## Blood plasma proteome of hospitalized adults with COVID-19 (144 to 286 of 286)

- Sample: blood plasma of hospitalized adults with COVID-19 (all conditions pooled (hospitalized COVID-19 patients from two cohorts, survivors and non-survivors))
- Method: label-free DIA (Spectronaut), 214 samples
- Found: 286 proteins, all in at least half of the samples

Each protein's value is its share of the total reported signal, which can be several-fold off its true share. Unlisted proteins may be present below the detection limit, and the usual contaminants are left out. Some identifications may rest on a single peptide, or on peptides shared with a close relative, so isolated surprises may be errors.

| Rank | Gene | Abundance (ppm) |
| --- | --- | --- |
| 144 | C8A | 240 |
| 145 | F12 | 240 |
| 146 | IGKV1D-13/IGKV1-13 | 230 |
| 147 | IGLV2-18 | 230 |
| 148 | LGALS3BP | 230 |
| 149 | IGHV3-15 | 230 |
| 150 | C2 | 220 |
| 151 | APOF | 220 |
| 152 | C8B | 220 |
| 153 | PROS1 | 220 |
| 154 | CPN1 | 210 |
| 155 | GALE | 200 |
| 156 | LUM | 200 |
| 157 | SERPINA4 | 200 |
| 158 | IGLV3-1 | 200 |
| 159 | KLKB1 | 190 |
| 160 | IGKV1-27 | 190 |
| 161 | PPBP | 180 |
| 162 | FCN3 | 180 |
| 163 | IGHV1-69 | 180 |
| 164 | F10 | 170 |
| 165 | IGLV6-57 | 170 |
| 166 | IGLV3-19 | 170 |
| 167 | FBLN1 | 160 |
| 168 | IGKV2D-29 | 160 |
| 169 | P0DOX3 | 160 |
| 170 | SELENOP | 160 |
| 171 | CD14 | 160 |
| 172 | QSOX1 | 160 |
| 173 | F9 | 150 |
| 174 | HABP2 | 140 |
| 175 | IGHV1-2 | 140 |
| 176 | SERPINA7 | 140 |
| 177 | FETUB | 140 |
| 178 | FCGR3A | 130 |
| 179 | CLEC3B | 130 |
| 180 | ECM1 | 130 |
| 181 | IGHV1-46 | 130 |
| 182 | TMEM198 | 130 |
| 183 | F13A1 | 120 |
| 184 | ATRN | 120 |
| 185 | IGHV1-18 | 110 |
| 186 | C1RL | 110 |
| 187 | PFN1 | 110 |
| 188 | IGKV1-16 | 110 |
| 189 | LYZ | 110 |
| 190 | PZP | 100 |
| 191 | BTD | 100 |
| 192 | CPB2 | 97 |
| 193 | LCAT | 96 |
| 194 | CA1 | 96 |
| 195 | S100A9 | 95 |
| 196 | BCHE | 93 |
| 197 | CHMP4A | 93 |
| 198 | APOC4 | 90 |
| 199 | SELL | 87 |
| 200 | IGLL1 | 87 |
| 201 | FCN2 | 87 |
| 202 | SERPINA10 | 87 |
| 203 | SHBG | 85 |
| 204 | S100A8 | 82 |
| 205 | CFD | 79 |
| 206 | VWF | 79 |
| 207 | PF4 | 78 |
| 208 | TPM2 | 76 |
| 209 | IGHV3-64 | 76 |
| 210 | IGFALS | 74 |
| 211 | DEFA1/DEFA3 | 74 |
| 212 | B2M | 73 |
| 213 | GPLD1 | 72 |
| 214 | TGFBI | 70 |
| 215 | IGKV6D-21 | 70 |
| 216 | CFP | 68 |
| 217 | F5 | 66 |
| 218 | F13B | 65 |
| 219 | UBB/UBC/RPS27A/… | 65 |
| 220 | LPA | 63 |
| 221 | ADIPOQ | 59 |
| 222 | PROC | 58 |
| 223 | MASP2 | 57 |
| 224 | HGFAC | 56 |
| 225 | MSN | 56 |
| 226 | MST1 | 55 |
| 227 | FGL1 | 53 |
| 228 | IGHV3-72 | 53 |
| 229 | THBS1 | 52 |
| 230 | PIGR | 51 |
| 231 | FCGBP | 51 |
| 232 | MASP1 | 50 |
| 233 | PLTP | 50 |
| 234 | TPM4 | 50 |
| 235 | HSPA7 | 49 |
| 236 | RAP1B | 49 |
| 237 | IGHV1-24 | 48 |
| 238 | TLN1 | 48 |
| 239 | MBL2 | 47 |
| 240 | PROZ | 47 |
| 241 | TUBB4B | 46 |
| 242 | LCP1 | 46 |
| 243 | CNDP1 | 44 |
| 244 | PPIA | 43 |
| 245 | FERMT3 | 43 |
| 246 | IGKV2D-30/IGKV2-30 | 43 |
| 247 | PRG4 | 42 |
| 248 | GAPDH | 42 |
| 249 | YWHAQ | 41 |
| 250 | LYVE1 | 41 |
| 251 | LAMP2 | 40 |
| 252 | DBH | 39 |
| 253 | LDHA | 37 |
| 254 | VCL | 36 |
| 255 | SERPINA5 | 36 |
| 256 | GP1BA | 31 |
| 257 | LDHB | 31 |
| 258 | TAGLN2 | 30 |
| 259 | COLEC11 | 28 |
| 260 | TFRC | 27 |
| 261 | CD44 | 23 |
| 262 | FLNA | 23 |
| 263 | GGH | 22 |
| 264 | PRDX2 | 22 |
| 265 | ACTN1 | 21 |
| 266 | CAT | 20 |
| 267 | ALDOA | 19 |
| 268 | VCAM1 | 18 |
| 269 | YWHAZ | 18 |
| 270 | PEPD | 17 |
| 271 | ITGB3 | 16 |
| 272 | MAN1A1 | 15 |
| 273 | HSPA8 | 15 |
| 274 | CFL1 | 14 |
| 275 | PLEK | 12 |
| 276 | HSP90AB1 | 11 |
| 277 | MYH9 | 11 |
| 278 | ZYX | 11 |
| 279 | PRDX6 | 9.8 |
| 280 | PGK1 | 9.5 |
| 281 | APMAP | 9.1 |
| 282 | TUBB1 | 8.8 |
| 283 | PI16 | 8.7 |
| 284 | ANPEP | 8.7 |
| 285 | HSPA1A/HSPA1B | 8.6 |
| 286 | PARVB | 6.5 |